# Proteome of human N/TERT-1 immortalized keratinocytes grown to confluence, wild-type and TGFβ-pathway knockouts combined (1 to 221 of 6877)

N/TERT-1 is a telomerase-immortalized line of normal human epidermal keratinocytes that keeps the ability to form a stratified epidermis in organotypic skin cultures. Cells were grown to full confluence and lysed whole. Besides unedited cells, the material includes cells in which CRISPR/Cas9 had removed either the TGFβ type II receptor (TGFBR2), which is needed for all TGFβ signalling, or SMAD4, the shared partner of the SMAD transcription factors in the canonical branch of the pathway.

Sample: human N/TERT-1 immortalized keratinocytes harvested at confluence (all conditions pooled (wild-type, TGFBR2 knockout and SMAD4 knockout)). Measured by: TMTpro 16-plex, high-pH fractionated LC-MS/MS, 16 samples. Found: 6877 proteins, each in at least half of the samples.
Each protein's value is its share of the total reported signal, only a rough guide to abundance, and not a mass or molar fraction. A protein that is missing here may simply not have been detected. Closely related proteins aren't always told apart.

Rank,Symbol,Protein,Amount (%)
1,KRT5,"Keratin, type II cytoskeletal 5",3.5
2,KRT14,"Keratin, type I cytoskeletal 14",2.9
3,PLEC,Plectin,2.2
4,KRT17,"Keratin, type I cytoskeletal 17",1.3
5,KRT6A,"Keratin, type II cytoskeletal 6A",1.2
6,AHNAK,Neuroblast differentiation-associated protein AHNAK,1.2
7,ACTB,"Actin, cytoplasmic 1",1.1
8,HSPA5,Endoplasmic reticulum chaperone BiP,0.75
9,HSP90B1,Endoplasmin,0.61
10,H2BC21,Histone H2B type 2-E,0.59
11,LMNA,Prelamin-A/C,0.57
12,ACTN4,Alpha-actinin-4,0.56
13,P4HB,Protein disulfide-isomerase,0.53
14,DSP,Desmoplakin,0.5
15,ANXA2,Annexin A2,0.49
16,H4C1,Histone H4,0.41
17,KRT8,"Keratin, type II cytoskeletal 8",0.4
18,HSPD1,"60 kDa heat shock protein, mitochondrial",0.4
19,LAMA3,Laminin subunit alpha-3,0.38
20,ATP5F1A,"ATP synthase F(1) complex subunit alpha, mitochondrial",0.37
21,RRBP1,Ribosome-binding protein 1,0.37
22,HSPA8,Heat shock cognate 71 kDa protein,0.36
23,PDIA3,Protein disulfide-isomerase A3,0.34
24,SPTAN1,"Spectrin alpha chain, non-erythrocytic 1",0.34
25,FLNB,Filamin-B,0.34
26,H3C1,Histone H3.1,0.33
27,PRKDC,DNA-dependent protein kinase catalytic subunit,0.33
28,H1-3,Histone H1.3,0.33
29,HNRNPC,Heterogeneous nuclear ribonucleoproteins C1/C2,0.32
30,PDIA4,Protein disulfide-isomerase A4,0.31
31,THBS1,Thrombospondin-1,0.31
32,HNRNPA2B1,Heterogeneous nuclear ribonucleoproteins A2/B1,0.31
33,ATP5F1B,"ATP synthase F(1) complex subunit beta, mitochondrial",0.3
34,HNRNPU,Heterogeneous nuclear ribonucleoprotein U,0.29
35,SPTBN1,"Spectrin beta chain, non-erythrocytic 1",0.29
36,LGALS1,Galectin-1,0.29
37,MYOF,Myoferlin,0.29
38,PPIB,Peptidyl-prolyl cis-trans isomerase B,0.29
39,ATP2A2,Sarcoplasmic/endoplasmic reticulum calcium ATPase 2,0.28
40,SLC25A5,ADP/ATP translocase 2,0.27
41,NCL,Nucleolin,0.27
42,LAMC2,Laminin subunit gamma-2,0.25
43,NPM1,Nucleophosmin,0.25
44,KTN1,Kinectin,0.25
45,LRPPRC,"Leucine-rich PPR motif-containing protein, mitochondrial",0.25
46,ACTN1,Alpha-actinin-1,0.25
47,LAMB3,Laminin subunit beta-3,0.24
48,CLTC,Clathrin heavy chain 1,0.24
49,KRT18,"Keratin, type I cytoskeletal 18",0.24
50,SLC3A2,Amino acid transporter heavy chain SLC3A2,0.23
51,FLNA,Filamin-A,0.23
52,ITGB4,Integrin beta-4,0.23
53,HADHA,"Trifunctional enzyme subunit alpha, mitochondrial",0.23
54,HNRNPA1,Heterogeneous nuclear ribonucleoprotein A1,0.23
55,HSPA9,"Stress-70 protein, mitochondrial",0.23
56,CANX,Calnexin,0.23
57,VDAC1,Non-selective voltage-gated ion channel VDAC1,0.22
58,CALR,Calreticulin,0.22
59,MYH9,Myosin-9,0.22
60,MYO1B,Unconventional myosin-Ib,0.2
61,ATP1A1,Sodium/potassium-transporting ATPase subunit alpha-1,0.19
62,CKAP4,Cytoskeleton-associated protein 4,0.18
63,VIM,Vimentin,0.18
64,ITGB1,Integrin beta-1,0.18
65,MDH2,"Malate dehydrogenase, mitochondrial",0.18
66,HYOU1,Hypoxia up-regulated protein 1,0.18
67,CTNNA1,Catenin alpha-1,0.18
68,DHX9,ATP-dependent RNA helicase A,0.18
69,TPR,Nucleoprotein TPR,0.18
70,FN1,Fibronectin,0.18
71,SNRNP200,U5 small nuclear ribonucleoprotein 200 kDa helicase,0.17
72,GOT2,"Aspartate aminotransferase, mitochondrial",0.17
73,EEA1,Early endosome antigen 1,0.16
74,HNRNPM,Heterogeneous nuclear ribonucleoprotein M,0.16
75,TRIM29,Tripartite motif-containing protein 29,0.16
76,SND1,Staphylococcal nuclease domain-containing protein 1,0.16
77,RPS27A,Ubiquitin-ribosomal protein eS31 fusion protein,0.16
78,ILF3,Interleukin enhancer-binding factor 3,0.16
79,TUFM,"Elongation factor Tu, mitochondrial",0.15
80,RPN1,Dolichyl-diphosphooligosaccharide--protein glycosyltransferase subunit 1,0.15
81,VDAC2,Non-selective voltage-gated ion channel VDAC2,0.15
82,RPS3,Small ribosomal subunit protein uS3,0.15
83,JUP,Junction plakoglobin,0.15
84,SHMT2,"Serine hydroxymethyltransferase, mitochondrial",0.15
85,VCP,Transitional endoplasmic reticulum ATPase,0.15
86,PHB2,Prohibitin-2,0.15
87,MACROH2A1,Core histone macro-H2A.1,0.14
88,DDX21,Nucleolar RNA helicase 2,0.14
89,GOLGB1,Golgin subfamily B member 1,0.14
90,IMMT,MICOS complex subunit MIC60,0.14
91,HNRNPDL,Heterogeneous nuclear ribonucleoprotein D-like,0.14
92,TOP1,DNA topoisomerase 1,0.14
93,KRT15,"Keratin, type I cytoskeletal 15",0.14
94,H2AX,Histone H2AX,0.14
95,PRPF8,Pre-mRNA-processing-splicing factor 8,0.14
96,RANBP2,E3 SUMO-protein ligase RanBP2,0.13
97,OAT,"Ornithine aminotransferase, mitochondrial",0.13
98,ITGA6,Integrin alpha-6,0.13
99,GANAB,Neutral alpha-glucosidase AB,0.13
100,HNRNPL,Heterogeneous nuclear ribonucleoprotein L,0.13
101,GAPDH,Glyceraldehyde-3-phosphate dehydrogenase,0.13
102,LMNB2,Lamin-B2,0.13
103,SYNCRIP,Heterogeneous nuclear ribonucleoprotein Q,0.13
104,HNRNPK,Heterogeneous nuclear ribonucleoprotein K,0.13
105,H1-5,Histone H1.5,0.13
106,HADHB,"Trifunctional enzyme subunit beta, mitochondrial",0.13
107,CTSD,Cathepsin D,0.13
108,PHB1,Prohibitin 1,0.13
109,ACO2,"Aconitate hydratase, mitochondrial",0.13
110,A2ML1,Alpha-2-macroglobulin-like protein 1,0.12
111,PDIA6,Protein disulfide-isomerase A6,0.12
112,SFPQ,"Splicing factor, proline- and glutamine-rich",0.12
113,NONO,Non-POU domain-containing octamer-binding protein,0.12
114,HSPE1,"10 kDa heat shock protein, mitochondrial",0.12
115,AHNAK2,Protein AHNAK2,0.12
116,ILF2,Interleukin enhancer-binding factor 2,0.12
117,SERPINH1,Serpin H1,0.12
118,FDFT1,Squalene synthase,0.12
119,HNRNPD,Heterogeneous nuclear ribonucleoprotein D0,0.12
120,FAT1,Protocadherin Fat 1,0.12
121,RALY,RNA-binding protein Raly,0.12
122,HK1,Hexokinase-1,0.12
123,SLC25A3,Solute carrier family 25 member 3,0.12
124,LMNB1,Lamin-B1,0.12
125,DDX39B,Spliceosome RNA helicase DDX39B,0.12
126,BCAP31,B-cell receptor-associated protein 31,0.11
127,ESYT1,Extended synaptotagmin-1,0.11
128,RPS4X,"Small ribosomal subunit protein eS4, X isoform",0.11
129,S100A14,Protein S100-A14,0.11
130,LRRC59,Leucine-rich repeat-containing protein 59,0.11
131,HSP90AB1,Heat shock protein HSP 90-beta,0.11
132,CAVIN1,Caveolae-associated protein 1,0.11
133,SYNE2,Nesprin-2,0.11
134,SQOR,"Sulfide:quinone oxidoreductase, mitochondrial",0.11
135,PPL,Periplakin,0.11
136,SCP2,Sterol carrier protein 2,0.11
137,LIMA1,LIM domain and actin-binding protein 1,0.11
138,DDX5,Probable ATP-dependent RNA helicase DDX5,0.11
139,EPPK1,Epiplakin,0.11
140,DDX17,Probable ATP-dependent RNA helicase DDX17,0.1
141,NUMA1,Nuclear mitotic apparatus protein 1,0.1
142,ADAR,Double-stranded RNA-specific adenosine deaminase,0.1
143,COL17A1,Collagen alpha-1(XVII) chain,0.1
144,UGGT1,UDP-glucose:glycoprotein glucosyltransferase 1,0.1
145,IQGAP1,Ras GTPase-activating-like protein IQGAP1,0.1
146,KRT16,"Keratin, type I cytoskeletal 16",0.1
147,MATR3,Matrin-3,0.099
148,SF3B2,Splicing factor 3B subunit 2,0.099
149,TOP2B,DNA topoisomerase 2-beta,0.099
150,HNRNPA3,Heterogeneous nuclear ribonucleoprotein A3,0.098
151,ACADVL,"Very long-chain specific acyl-CoA dehydrogenase, mitochondrial",0.098
152,RPL4,Large ribosomal subunit protein uL4,0.097
153,SF3B3,Splicing factor 3B subunit 3,0.097
154,PKM,Pyruvate kinase PKM,0.097
155,TRIM28,Transcription intermediary factor 1-beta,0.096
156,RPN2,Dolichyl-diphosphooligosaccharide--protein glycosyltransferase subunit 2,0.096
157,GPD2,"Glycerol-3-phosphate dehydrogenase, mitochondrial",0.096
158,SF3B1,Splicing factor 3B subunit 1,0.095
159,MYBBP1A,Myb-binding protein 1A,0.094
160,SFN,14-3-3 protein sigma,0.093
161,ACSL3,Fatty acid CoA ligase Acsl3,0.091
162,RAB7A,Ras-related protein Rab-7a,0.09
163,RSL1D1,Ribosomal L1 domain-containing protein 1,0.09
164,SLC25A24,Mitochondrial adenyl nucleotide antiporter SLC25A24,0.088
165,ALDH18A1,Delta-1-pyrroline-5-carboxylate synthase,0.088
166,TMED10,Transmembrane emp24 domain-containing protein 10,0.088
167,ITPR3,"Inositol 1,4,5-trisphosphate-gated calcium channel ITPR3",0.088
168,AP2B1,AP-2 complex subunit beta,0.088
169,HSD17B4,Peroxisomal multifunctional enzyme type 2,0.087
170,RPS2,Small ribosomal subunit protein uS5,0.087
171,ITGA2,Integrin alpha-2,0.087
172,RPS3A,Small ribosomal subunit protein eS1,0.087
173,IGF2R,Cation-independent mannose-6-phosphate receptor,0.087
174,HNRNPAB,Heterogeneous nuclear ribonucleoprotein A/B,0.086
175,CAV1,Caveolin-1,0.086
176,SMC1A,Structural maintenance of chromosomes protein 1A,0.086
177,GNAI2,Guanine nucleotide-binding protein G(i) subunit alpha-2,0.086
178,CYB5R3,NADH-cytochrome b5 reductase 3,0.085
179,LETM1,Mitochondrial proton/calcium exchanger protein,0.085
180,RPL7,Large ribosomal subunit protein uL30,0.085
181,RPLP0,Large ribosomal subunit protein uL10,0.085
182,HSPA1B,Heat shock 70 kDa protein 1B,0.084
183,HDLBP,Vigilin,0.084
184,RBMX,"RNA-binding motif protein, X chromosome",0.084
185,EIF3A,Eukaryotic translation initiation factor 3 subunit A,0.084
186,VAPA,Vesicle-associated membrane protein-associated protein A,0.083
187,EGFR,Epidermal growth factor receptor,0.083
188,RAB1B,Ras-related protein Rab-1B,0.082
189,GOLGA4,Golgin subfamily A member 4,0.082
190,CHD4,Chromodomain-helicase-DNA-binding protein 4,0.082
191,PABPC1,Polyadenylate-binding protein 1,0.082
192,CCT8,T-complex protein 1 subunit theta,0.081
193,RPL3,Large ribosomal subunit protein uL3,0.081
194,SLC2A1,"Solute carrier family 2, facilitated glucose transporter member 1",0.081
195,H1-2,Histone H1.2,0.081
196,CCT5,T-complex protein 1 subunit epsilon,0.08
197,MYO1C,Unconventional myosin-Ic,0.08
198,ITGAV,Integrin alpha-V,0.079
199,RPL10A,Large ribosomal subunit protein uL1,0.079
200,STT3A,Dolichyl-diphosphooligosaccharide--protein glycosyltransferase subunit STT3A,0.078
201,EZR,Ezrin,0.078
202,IARS2,"Isoleucine--tRNA ligase, mitochondrial",0.078
203,PSAP,Prosaposin,0.078
204,HNRNPH1,Heterogeneous nuclear ribonucleoprotein H,0.077
205,XRCC6,X-ray repair cross-complementing protein 6,0.077
206,EFTUD2,116 kDa U5 small nuclear ribonucleoprotein component,0.077
207,RACK1,Small ribosomal subunit protein RACK1,0.076
208,H2AC25,Histone H2A type 3,0.076
209,VDAC3,Non-selective voltage-gated ion channel VDAC3,0.075
210,CTNND1,Catenin delta-1,0.075
211,PRPF19,Pre-mRNA-processing factor 19,0.075
212,RAB2A,Ras-related protein Rab-2A,0.074
213,GLG1,Golgi apparatus protein 1,0.074
214,NOP56,Nucleolar protein 56,0.074
215,EEF1A1,Elongation factor 1-alpha 1,0.074
216,ETFA,"Electron transfer flavoprotein subunit alpha, mitochondrial",0.074
217,CS,"Citrate synthase, mitochondrial",0.074
218,GLUD1,"Glutamate dehydrogenase 1, mitochondrial",0.074
219,PDCD11,Protein RRP5 homolog,0.073
220,EIF4A3,Eukaryotic initiation factor 4A-III,0.073
221,GALNT2,Polypeptide N-acetylgalactosaminyltransferase 2,0.073

The most abundant proteins are the basal-layer keratin pair KRT5 and KRT14, together with KRT17 and KRT6A, keratins typical of activated or proliferating keratinocytes in culture. Junction and basement-membrane components are prominent: plectin and desmoplakin anchor keratin filaments at hemidesmosomes and desmosomes, and LAMA3, LAMB3 and LAMC2 together make up laminin-332, which keratinocytes secrete. Because wild-type and knockout cells are combined, this ranking describes the line in general and not any single genotype.